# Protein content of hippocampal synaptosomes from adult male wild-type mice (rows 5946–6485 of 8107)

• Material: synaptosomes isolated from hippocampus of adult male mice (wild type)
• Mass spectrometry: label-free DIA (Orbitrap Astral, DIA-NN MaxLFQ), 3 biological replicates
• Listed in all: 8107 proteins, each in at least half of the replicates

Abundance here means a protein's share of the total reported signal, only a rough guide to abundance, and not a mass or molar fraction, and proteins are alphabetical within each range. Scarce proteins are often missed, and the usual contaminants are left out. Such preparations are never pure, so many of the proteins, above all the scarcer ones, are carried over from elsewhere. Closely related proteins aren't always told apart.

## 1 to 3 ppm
Symbol,Protein
Aasdhppt,L-aminoadipate-semialdehyde dehydrogenase-phosphopantetheinyl transferase
Abca9,ATP-binding cassette sub-family A member 9
Abcc5,ATP-binding cassette sub-family C member 5
Abcg1,ATP-binding cassette sub-family G member 1
Abhd5,1-acylglycerol-3-phosphate O-acyltransferase ABHD5
Acot6,Acyl-coenzyme A thioesterase 6
Actl6a,Actin-like protein 6A
Adam15,Disintegrin and metalloproteinase domain-containing protein 15
Adi1,Acireductone dioxygenase
Adprm,Manganese-dependent ADP-ribose/CDP-alcohol diphosphatase
Aga,N(4)-(beta-N-acetylglucosaminyl)-L-asparaginase
Ahnak2,
Aif1l,Allograft inflammatory factor 1-like
Alkbh6,Probable RNA/DNA demethylase ALKBH6
Amigo2,Amphoterin-induced protein 2
Ankhd1,
Ankrd33b,Ankyrin repeat domain-containing protein 33B
Ankrd34b,Ankyrin repeat domain-containing protein 34B
Ankrd44,Serine/threonine-protein phosphatase 6 regulatory ankyrin repeat subunit B
Ankrd49,Ankyrin repeat domain-containing protein 49
Anks1a,Ankyrin repeat and SAM domain-containing protein 1A
Anks3,Ankyrin repeat and SAM domain-containing protein 3
Ano6,Anoctamin-6
Ap4b1,AP-4 complex subunit beta-1
Ap4s1,AP-4 complex subunit sigma-1
Aqp11,Aquaporin-11
Arfrp1,ADP-ribosylation factor-related protein 1
Ark2n,Protein ARK2N
Armc9,LisH domain-containing protein ARMC9
Ascc1,Activating signal cointegrator 1 complex subunit 1
Atg12,Ubiquitin-like protein ATG12
Atg14,Beclin 1-associated autophagy-related key regulator
Atg2a,Autophagy-related protein 2 homolog A
Atg4d,Cysteine protease ATG4D
Atn1,Atrophin-1
Atp9b,Probable phospholipid-transporting ATPase IIB
Atxn3,Ataxin-3
B2m,Beta-2-microglobulin
B3galt5,"Beta-1,3-galactosyltransferase 5"
Bag4,BAG family molecular chaperone regulator 4
Bbs9,Protein PTHB1
Bcam,Basal cell adhesion molecule
Bcl11a,BCL11 transcription factor A
Bet1l,BET1-like protein
Bloc1s2,Biogenesis of lysosome-related organelles complex 1 subunit 2
Bltp3a,
Bmpr1a,Bone morphogenetic protein receptor type-1A
Bop1,Ribosome biogenesis protein BOP1
Borcs8,BLOC-1-related complex subunit 8
Brap,BRCA1-associated protein
Btaf1,
Btbd1,BTB/POZ domain-containing protein 1
Btbd9,BTB/POZ domain-containing protein 9
Cables1,CDK5 and ABL1 enzyme substrate 1
Cacna1i,
Cacul1,CDK2-associated and cullin domain-containing protein 1
Calhm5,Calcium homeostasis modulator protein 5
Camk2n1,Calcium/calmodulin-dependent protein kinase II inhibitor 1
Casd1,N-acetylneuraminate (7)9-O-acetyltransferase
Cbfb,Core-binding factor subunit beta
Ccdc85c,Coiled-coil domain-containing protein 85C
Ccdc9,Coiled-coil domain-containing protein 9
Ccp110,Centriolar coiled-coil protein of 110 kDa
Ccser1,Serine-rich coiled-coil domain-containing protein 1
Cd84,SLAM family member 5
Cdc42ep1,Cdc42 effector protein 1
Cdc5l,Cell division cycle 5-like protein
Cdc73,Parafibromin
Cdh18,
Cdh19,
Cdk11b,Cyclin-dependent kinase 11B
Cdk9,Cyclin-dependent kinase 9
Cdkn1b,Cyclin-dependent kinase inhibitor 1B
Cdr2l,Cerebellar degeneration-related protein 2-like
Cep97,Centrosomal protein of 97 kDa
Cetn2,Centrin-2
Cfap300,Cilia- and flagella-associated protein 300
Cfh,Complement factor H
Chac2,Putative glutathione-specific gamma-glutamylcyclotransferase 2
Chpf2,
Chrna4,Neuronal acetylcholine receptor subunit alpha-4
Chst1,Carbohydrate sulfotransferase 1
Ciao2b,Cytosolic iron-sulfur assembly component 2B
Clgn,Calmegin
Cln6,
Cmtm6,CKLF-like MARVEL transmembrane domain-containing protein 6
Cnot6l,CCR4-NOT transcription complex subunit 6-like
Cnpy4,Protein canopy homolog 4
Cobll1,Cordon-bleu protein-like 1
Colgalt1,Procollagen galactosyltransferase 1
Copz2,Coatomer subunit zeta-2
Coq10b,"Coenzyme Q-binding protein COQ10 homolog B, mitochondrial"
Cox10,"Protoheme IX farnesyltransferase, mitochondrial"
Cox17,Cytochrome c oxidase copper chaperone
Cox4i2,"Cytochrome c oxidase subunit 4 isoform 2, mitochondrial"
Cpsf3,Cleavage and polyadenylation specificity factor subunit 3
Crabp1,Cellular retinoic acid-binding protein 1
Cstf1,Cleavage stimulation factor subunit 1
Ctdp1,RNA polymerase II subunit A C-terminal domain phosphatase
Cul9,Cullin-9
Dalrd3,DALR anticodon-binding domain-containing protein 3
Dcp1a,mRNA-decapping enzyme 1A
Dcun1d4,DCN1-like protein 4
Ddx24,ATP-dependent RNA helicase DDX24
Decr2,"Peroxisomal 2,4-dienoyl-CoA reductase [(3E)-enoyl-CoA-producing]"
Dennd6b,Protein DENND6B
Dhps,Deoxyhypusine synthase
Dhrs3,Short-chain dehydrogenase/reductase 3
Dhx38,
Dkc1,H/ACA ribonucleoprotein complex subunit DKC1
Dlg5,Disks large homolog 5
Dnajc15,DnaJ homolog subfamily C member 15
Dnajc2,DnaJ homolog subfamily C member 2
Dnajc24,DnaJ homolog subfamily C member 24
Dnph1,5-hydroxymethyl-dUMP N-hydrolase
Dock2,Dedicator of cytokinesis protein 2
Dpagt1,UDP-N-acetylglucosamine--dolichyl-phosphate N-acetylglucosaminephosphotransferase
Dph1,2-(3-amino-3-carboxypropyl)histidine synthase subunit 1
Dph7,Diphthine methyltransferase
Dpy30,Protein dpy-30 homolog
Drp2,Dystrophin-related protein 2
Dscaml1,Cell adhesion molecule DSCAML1
Eeig1,Early estrogen-induced gene 1 protein
Eeig2,EEIG family member 2
Efhd1,EF-hand domain-containing protein D1
Eif2s3y,"Eukaryotic translation initiation factor 2 subunit 3, Y-linked"
Elac1,Zinc phosphodiesterase ELAC protein 1
Elapor1,Endosome/lysosome-associated apoptosis and autophagy regulator 1
Elapor2,Endosome/lysosome-associated apoptosis and autophagy regulator family member 2
Eml5,Echinoderm microtubule-associated protein-like 5
Enc1,Ectoderm-neural cortex protein 1
Enpp1,Ectonucleotide pyrophosphatase/phosphodiesterase family member 1
Entrep2,Protein ENTREP2
Ercc1,DNA excision repair protein ERCC-1
Ercc4,DNA repair endonuclease XPF
Evi2a,Protein EVI2A
Exosc10,Exosome complex component 10
Exosc2,Exosome complex component RRP4
Exosc4,Exosome complex component RRP41
Exosc7,Exosome complex exonuclease RRP42
Exosc8,Exosome complex component RRP43
Eya3,Protein phosphatase EYA3
F11r,Junctional adhesion molecule A
F13a1,Coagulation factor XIII A chain
Fadd,FAS-associated death domain protein
Fam135b,Protein FAM135B
Fam8a1,
Fbxl17,F-box/LRR-repeat protein 17
Fbxo45,F-box/SPRY domain-containing protein 1
Fbxw5,F-box/WD repeat-containing protein 5
Fem1b,Protein fem-1 homolog B
Fgd1,"FYVE, RhoGEF and PH domain-containing protein 1"
Fkbpl,FK506-binding protein-like
Flcn,Folliculin
Flt1,Vascular endothelial growth factor receptor 1
Fmo1,Flavin-containing monooxygenase 1
Foxk2,Forkhead box protein K2
Fut11,GDP-fucose protein O-fucosyltransferase 4
Fut9,4-galactosyl-N-acetylglucosaminide 3-alpha-L-fucosyltransferase 9
Fxn,"Frataxin, mitochondrial"
Fzd2,Frizzled-2
Galnt11,Polypeptide N-acetylgalactosaminyltransferase 11
Galt,Galactose-1-phosphate uridylyltransferase
Gas2,Growth arrest-specific protein 2
Gas6,Growth arrest-specific protein 6
Gatc,"Glutamyl-tRNA(Gln) amidotransferase subunit C, mitochondrial"
Gbp2,Guanylate-binding protein 2
Gemin2,Gem-associated protein 2
Gemin4,
Gfod2,Glucose-fructose oxidoreductase domain-containing protein 2
Glt1d1,Glycosyltransferase 1 domain-containing protein 1
Gnl3l,Guanine nucleotide-binding protein-like 3-like protein
Gnptab,N-acetylglucosamine-1-phosphotransferase subunits alpha/beta
Golm1,Golgi membrane protein 1
Golph3l,Golgi phosphoprotein 3-like
GPI,
Gpr107,Protein GPR107
Gpr151,G-protein coupled receptor 151 protein
Gprasp2,G-protein coupled receptor-associated sorting protein 2
Grb10,Growth factor receptor-bound protein 10
Grik4,"Glutamate receptor ionotropic, kainate 4"
Grin2d,"Glutamate receptor ionotropic, NMDA 2D"
Grk5,G protein-coupled receptor kinase 5
Gstm4,Glutathione S-transferase Mu 4
Gstt3,Glutathione S-transferase theta-3
Gtdc1,tRNA-queuosine alpha-mannosyltransferase
Gtpbp8,GTP-binding protein 8
H1-1,Histone H1.1
H1f10,
H2-Q10,"H-2 class I histocompatibility antigen, Q10 alpha chain"
Hcls1,Hematopoietic lineage cell-specific protein
Heca,
Heph,Hephaestin
Hexd,Hexosaminidase D
Hif1an,Hypoxia-inducible factor 1-alpha inhibitor
Hmgn5,High mobility group nucleosome-binding domain-containing protein 5
Hpgds,Hematopoietic prostaglandin D synthase
Hrh1,Histamine H1 receptor
Hrh3,Histamine H3 receptor
Hykk,Hydroxylysine kinase
Ica1l,Islet cell autoantigen 1-like protein
Icmt,Protein-S-isoprenylcysteine O-methyltransferase
Icoslg,ICOS ligand
Ier3ip1,Immediate early response 3-interacting protein 1
Ifngr1,Interferon gamma receptor 1
Ift25,Intraflagellar transport protein 25 homolog
Ift70b,Intraflagellar transport protein 70B
Ift81,Intraflagellar transport protein 81 homolog
Ift88,Intraflagellar transport protein 88 homolog
Igfbp4,Insulin-like growth factor-binding protein 4
Igfbp7,Insulin-like growth factor-binding protein 7
Igsf1,Immunoglobulin superfamily member 1
Ik,Protein Red
Impdh1,Inosine-5'-monophosphate dehydrogenase 1
Inpp4b,"Type II inositol 3,4-bisphosphate 4-phosphatase"
Ints7,Integrator complex subunit 7
Isoc2b,Isochorismatase domain-containing protein 2B
Itga7,Integrin alpha-7
Itpr2,"Inositol 1,4,5-trisphosphate-gated calcium channel ITPR2"
Kazn,Kazrin
Kbtbd3,Kelch repeat and BTB domain-containing protein 3
Kbtbd7,
Kcnh3,Voltage-gated inwardly rectifying potassium channel KCNH3
Kcnip1,A-type potassium channel modulatory protein KCNIP1
Kcnk2,Potassium channel subfamily K member 2
Kctd1,BTB/POZ domain-containing protein KCTD1
Kctd21,BTB/POZ domain-containing protein KCTD21
Kics2,KICSTOR subunit 2
Kifc3,Kinesin-like protein KIFC3
Klhdc2,Kelch domain-containing protein 2
Klhl2,Kelch-like protein 2
Klhl9,Kelch-like protein 9
Kpna2,Importin subunit alpha-1
Kptn,KICSTOR complex protein kaptin
Kti12,Protein KTI12 homolog
Kxd1,KxDL motif-containing protein 1
Lamb1,Laminin subunit beta-1
Larp4,La-related protein 4
Ldhd,"Probable D-lactate dehydrogenase, mitochondrial"
Lemd3,Inner nuclear membrane protein Man1
Lgi4,Leucine-rich repeat LGI family member 4
Lingo3,Leucine-rich repeat and immunoglobulin-like domain-containing nogo receptor-interacting protein 3
Lmnb2,Lamin-B2
Lpp,Lipoma-preferred partner homolog
Lrp8,Low-density lipoprotein receptor-related protein 8
Lrrc14,Leucine-rich repeat-containing protein 14
Lrrfip2,Leucine-rich repeat flightless-interacting protein 2
Lsg1,Large subunit GTPase 1 homolog
Lsm7,U6 snRNA-associated Sm-like protein LSm7
Lss,Lanosterol synthase
Mal,Myelin and lymphocyte protein
Map2k5,Dual specificity mitogen-activated protein kinase kinase 5
Map3k12,Mitogen-activated protein kinase kinase kinase 12
Mapk11,Mitogen-activated protein kinase 11
Marchf6,E3 ubiquitin-protein ligase MARCHF6
Mcc,
Mcmbp,Mini-chromosome maintenance complex-binding protein
Mef2c,Myocyte-specific enhancer factor 2C
Mettl3,N(6)-adenosine-methyltransferase catalytic subunit METTL3
Mfsd1,Lysosomal dipeptide transporter MFSD1
Mib2,E3 ubiquitin-protein ligase MIB2
Mical1,[F-actin]-monooxygenase MICAL1
Mid1ip1,Mid1-interacting protein 1
Mindy3,Ubiquitin carboxyl-terminal hydrolase MINDY-3
Mkrn2,E3 ubiquitin-protein ligase makorin-2
Mospd1,Motile sperm domain-containing protein 1
Mpp7,MAGUK p55 subfamily member 7
Mrm1,"rRNA methyltransferase 1, mitochondrial"
Mrpl35,Large ribosomal subunit protein bL35m
Mrps18c,Small ribosomal subunit protein bS18m
Msi1,RNA-binding protein Musashi homolog 1
Mta1,Metastasis-associated protein MTA1
Mtfmt,"Methionyl-tRNA formyltransferase, mitochondrial"
Mturn,Maturin
Myo1e,Unconventional myosin-Ie
N4bp1,NEDD4-binding protein 1
N4bp3,NEDD4-binding protein 3
Nabp2,SOSS complex subunit B1
Nap1l5,Nucleosome assembly protein 1-like 5
Ndc1,Nucleoporin NDC1
Ndfip1,NEDD4 family-interacting protein 1
Nectin2,Nectin-2
Neu3,Sialidase-3
Neu4,Sialidase-4
Nfat5,Nuclear factor of activated T-cells 5
Nfia,Nuclear factor 1 A-type
Nfib,Nuclear factor 1 B-type
Nfxl1,
Nlk,Serine/threonine-protein kinase NLK
Nmnat3,Nicotinamide/nicotinic acid mononucleotide adenylyltransferase 3
Nop58,Nucleolar protein 58
Nprl3,GATOR1 complex protein NPRL3
Npy1r,Neuropeptide Y receptor type 1
Npy2r,Neuropeptide Y receptor type 2
Nr3c1,Glucocorticoid receptor
Nrip2,Nuclear receptor-interacting protein 2
Nsd1,"Histone-lysine N-methyltransferase, H3 lysine-36 specific"
Nsun4,
Nsun6,tRNA (cytosine(72)-C(5))-methyltransferase NSUN6
Nudt8,Mitochondrial coenzyme A diphosphatase NUDT8
Nup133,Nuclear pore complex protein Nup133
Nup160,Nuclear pore complex protein Nup160
Nup205,
Nup210,Nuclear pore membrane glycoprotein 210
Nup54,Nuclear pore complex protein Nup54
Nup85,Nuclear pore complex protein Nup85
Nxph3,Neurexophilin-3
Orai1,Calcium release-activated calcium channel protein 1
Ormdl2,ORM1-like protein 2
Osbpl7,
Otub2,Ubiquitin thioesterase OTUB2
Otud4,OTU domain-containing protein 4
Otud7b,OTU domain-containing protein 7B
Otulinl,Inactive ubiquitin thioesterase OTULINL
Paf1,RNA polymerase II-associated factor 1 homolog
Pank1,Pantothenate kinase 1
Pard6a,Partitioning defective 6 homolog alpha
Parg,Poly(ADP-ribose) glycohydrolase
Parm1,Prostate androgen-regulated mucin-like protein 1 homolog
Pcnx1,Pecanex-like protein 1
Pcsk1,Neuroendocrine convertase 1
Pde4dip,Myomegalin
Pdlim7,PDZ and LIM domain protein 7
Pdp2,"[Pyruvate dehydrogenase [acetyl-transferring]]-phosphatase 2, mitochondrial"
Pdzd11,PDZ domain-containing protein 11
Pes1,Pescadillo homolog
Pex26,Peroxisome assembly protein 26
Pex7,Peroxisomal targeting signal 2 receptor
Pgap4,GPI-N-acetylgalactosamine transferase PGAP4
Pgghg,Protein-glucosylgalactosylhydroxylysine glucosidase
Pggt1b,Geranylgeranyl transferase type-1 subunit beta
Phf5a,PHD finger-like domain-containing protein 5A
Phkg2,"Phosphorylase b kinase gamma catalytic chain, liver/testis isoform"
Phlda3,Pleckstrin homology-like domain family A member 3
Phyh,"Phytanoyl-CoA dioxygenase, peroxisomal"
Pigo,"GPI ethanolamine phosphate transferase 3, catalytic subunit"
Plaat3,Phospholipase A and acyltransferase 3
Plcd3,"1-phosphatidylinositol 4,5-bisphosphate phosphodiesterase delta-3"
Plcxd2,PI-PLC X domain-containing protein 2
Plekha1,Pleckstrin homology domain-containing family A member 1
Plekha2,Pleckstrin homology domain-containing family A member 2
Plekhb2,Pleckstrin homology domain-containing family B member 2
Plxnb3,Plexin-B3
Pnkp,Bifunctional polynucleotide phosphatase/kinase
Pnn,Pinin
Poglut3,Protein O-glucosyltransferase 3
Polr2m,DNA-directed RNA polymerase II subunit GRINL1A
Polr3a,
Polrmt,"DNA-directed RNA polymerase, mitochondrial"
Pomk,Protein O-mannose kinase
Ppfibp2,Liprin-beta-2
Ppie,Peptidyl-prolyl cis-trans isomerase E
Ppil3,Peptidyl-prolyl cis-trans isomerase-like 3
Ppil4,Peptidyl-prolyl cis-trans isomerase-like 4
Ppm1k,Protein phosphatase Mn(2+)-dependent 1K
Ppp1r14c,Protein phosphatase 1 regulatory subunit 14C
Ppp1r3g,Protein phosphatase 1 regulatory subunit 3G
Prpf40a,Pre-mRNA-processing factor 40 homolog A
Psme3ip1,PSME3-interacting protein
Psme4,Proteasome activator complex subunit 4
Ptms,Parathymosin
Ptrh1,Probable peptidyl-tRNA hydrolase
Pusl1,tRNA pseudouridine synthase-like 1
Pxn,Paxillin
Pycard,Apoptosis-associated speck-like protein containing a CARD
Qpct,Glutaminyl-peptide cyclotransferase
Qsox2,Sulfhydryl oxidase 2
R3hcc1,R3H and coiled-coil domain-containing protein 1
Rab32,Ras-related protein Rab-32
Rab3il1,Guanine nucleotide exchange factor for Rab-3A
Rabl3,Rab-like protein 3
Rapgef6,
Rassf2,Ras association domain-containing protein 2
Rbm22,Pre-mRNA-splicing factor RBM22
Rbm6,
Rbp4,Retinol-binding protein 4
Rc3h2,Roquin-2
Rcbtb2,RCC1 and BTB domain-containing protein 2
Rcc1,Regulator of chromosome condensation
Rdh5,Retinol dehydrogenase 5
Rftn1,Raftlin
Rhoc,Rho-related GTP-binding protein RhoC
Ripor2,Rho family-interacting cell polarization regulator 2
Rit1,GTP-binding protein Rit1
Rnd3,Rho-related GTP-binding protein RhoE
Rnf7,RING-box protein 2
Rnps1,RNA-binding protein with serine-rich domain 1
Rpa1,Replication protein A 70 kDa DNA-binding subunit
Rpap1,RNA polymerase II-associated protein 1
Rpusd2,Pseudouridylate synthase RPUSD2
Rragd,Ras-related GTP-binding protein D
Rrp1,Ribosomal RNA processing protein 1 homolog A
Rrp12,RRP12-like protein
Rtl8b,
S100a6,Protein S100-A6
Saal1,Protein SAAL1
Samd1,Sterile alpha motif domain-containing protein 1
Samd4b,Protein Smaug homolog 2
Sash3,SAM and SH3 domain-containing protein 3
Sat2,Thialysine N-epsilon-acetyltransferase
Sc5d,Lathosterol oxidase
Sec14l3,
Selenos,Selenoprotein S
Sema4c,Semaphorin-4C
Sema4f,Semaphorin-4F
Serhl,Serine hydrolase-like protein
Serinc3,Serine incorporator 3
Serpinb8,Serpin B8
Sfr1,Swi5-dependent recombination DNA repair protein 1 homolog
Sfxn2,Sideroflexin-2
Sharpin,Sharpin
Shd,SH2 domain-containing adapter protein D
Shpk,Sedoheptulokinase
Siae,Sialate O-acetylesterase
Sik2,Serine/threonine-protein kinase SIK2
Sil1,Nucleotide exchange factor SIL1
Slc11a2,Natural resistance-associated macrophage protein 2
Slc24a3,Sodium/potassium/calcium exchanger 3
Slc25a21,Mitochondrial 2-oxodicarboxylate carrier
Slc27a3,Long-chain fatty acid transport protein 3
Slc2a5,"Solute carrier family 2, facilitated glucose transporter member 5"
Slc30a10,Calcium/manganese antiporter SLC30A10
Slc30a6,Zinc transporter 6
Slc31a1,High affinity copper uptake protein 1
Slc35a2,UDP-galactose translocator
Slc35b2,Adenosine 3'-phospho 5'-phosphosulfate transporter 1
Slc39a14,Metal cation symporter ZIP14
Slc4a1ap,
Slc5a6,Sodium-dependent multivitamin transporter
Slit3,Slit homolog 3 protein
Smad5,Mothers against decapentaplegic homolog 5
Smarca5,SWI/SNF-related matrix-associated actin-dependent regulator of chromatin subfamily A member 5
Smarcd1,SWI/SNF-related matrix-associated actin-dependent regulator of chromatin subfamily D member 1
Smg6,Telomerase-binding protein EST1A
Smim29,Small integral membrane protein 29
Smn1,Survival motor neuron protein
Snn,Stannin
Snrpa1,U2 small nuclear ribonucleoprotein A'
Snrpf,Small nuclear ribonucleoprotein F
Snx8,Sorting nexin-8
Sowahc,Ankyrin repeat domain-containing protein SOWAHC
Spag7,Sperm-associated antigen 7
Sparc,SPARC
Spats2,Spermatogenesis-associated serine-rich protein 2
Spin1,Spindlin-1
Spns1,Protein spinster homolog 1
Spns2,Sphingosine-1-phosphate transporter SPNS2
Sppl2b,Signal peptide peptidase-like 2B
Srd5a3,Polyprenal reductase
Srgap1,SLIT-ROBO Rho GTPase-activating protein 1
Stac2,SH3 and cysteine-rich domain-containing protein 2
Stard5,StAR-related lipid transfer protein 5
Stk16,Serine/threonine-protein kinase 16
Sts,Steryl-sulfatase
Stxbp4,Syntaxin-binding protein 4
Sumf1,Formylglycine-generating enzyme
Supt4h1a/Supt4h1b,Transcription elongation factor SPT4-A
Sympk,Symplekin
Tafazzin,Tafazzin
Tax1bp3,Tax1-binding protein 3
Tbc1d1,TBC1 domain family member 1
Tbc1d12,TBC1 domain family member 12
Tbc1d14,TBC1 domain family member 14
Tbc1d19,
Tbc1d25,TBC1 domain family member 25
Tbc1d4,TBC1 domain family member 4
Tbl1x,F-box-like/WD repeat-containing protein TBL1X
Tbpl1,TATA box-binding protein-like 1
Tbr1,T-box brain protein 1
Tcaf1,TRPM8 channel-associated factor 1
Tdrd3,Tudor domain-containing protein 3
Telo2,Telomere length regulation protein TEL2 homolog
Tex261,Protein TEX261
Tfe3,Transcription factor E3
Tfip11,Tuftelin-interacting protein 11
Tgfb2,Transforming growth factor beta-2 proprotein
Th,Tyrosine 3-monooxygenase
Thg1l,Probable tRNA(His) guanylyltransferase
Thra,Thyroid hormone receptor alpha
Tia1,Cytotoxic granule associated RNA binding protein TIA1
Tlcd3b,Ceramide synthase
Tm7sf2,Delta(14)-sterol reductase TM7SF2
Tmbim6,Bax inhibitor 1
Tmem158,Transmembrane protein 158
Tmem179,Transmembrane protein 179
Tmem192,Transmembrane protein 192
Tmem205,Transmembrane protein 205
Tmem229a,Transmembrane protein 229A
Tmem230,Transmembrane protein 230
Tmem263,Transmembrane protein 263
Tmem63a,Mechanosensitive cation channel TMEM63A
Tmem87b,Transmembrane protein 87B
Tmem97,Sigma intracellular receptor 2
Tmub2,Transmembrane and ubiquitin-like domain-containing protein 2
Tor1aip1,Torsin-1A-interacting protein 1
Tpgs1,Tubulin polyglutamylase complex subunit 1
Tprkb,EKC/KEOPS complex subunit Tprkb
Trabd,TraB domain-containing protein
Traf2,TNF receptor-associated factor 2
Tram1l1,Translocating chain-associated membrane protein 1-like 1
Trim33,E3 ubiquitin-protein ligase TRIM33
Trmt1l,tRNA (guanine(27)-N(2))-dimethyltransferase
Trrap,Transformation/transcription domain-associated protein
Tspyl1,Testis-specific Y-encoded-like protein 1
Ttc21b,Tetratricopeptide repeat protein 21B
Ttc33,Tetratricopeptide repeat protein 33
Ttc5,Tetratricopeptide repeat protein 5
Ttll1,Polyglutamylase complex subunit TTLL1
Tubg2,Tubulin gamma-2 chain
Tut7,Terminal uridylyltransferase 7
Txlna,Alpha-taxilin
Txndc16,Thioredoxin domain-containing protein 16
Ubap2,Ubiquitin-associated protein 2
Ube2ql1,Ubiquitin-conjugating enzyme E2Q-like protein 1
Uck2,Uridine-cytidine kinase 2
Ugt1a7,UDP-glucuronosyltransferase 1A7
Unc5d,Netrin receptor UNC5D
Uqcc6,Ubiquinol-cytochrome c reductase complex assembly factor 6
Urgcp,Up-regulator of cell proliferation
Urm1,Ubiquitin-related modifier 1
Usp39,Ubiquitin carboxyl-terminal hydrolase 39
Vtn,Vitronectin
Wac,WW domain-containing adapter protein with coiled-coil
Wdcp,WD repeat and coiled-coil-containing protein
Wdfy2,WD repeat and FYVE domain-containing protein 2
Wdr18,WD repeat-containing protein 18
Wdr35,WD repeat-containing protein 35
Wdsub1,"WD repeat, SAM and U-box domain-containing protein 1"
Wipi1,WD repeat domain phosphoinositide-interacting protein 1
Wrnip1,ATPase WRNIP1
Wsb2,WD repeat and SOCS box-containing protein 2
Ylpm1,YLP motif-containing protein 1
Yrdc,Threonylcarbamoyl-AMP synthase
Zbtb16,
Zc3h12b,
Zcchc18,Zinc finger CCHC domain-containing protein 18
Zdhhc21,Palmitoyltransferase ZDHHC21
Zfand1,AN1-type zinc finger protein 1
Zfp185,
Zfr2,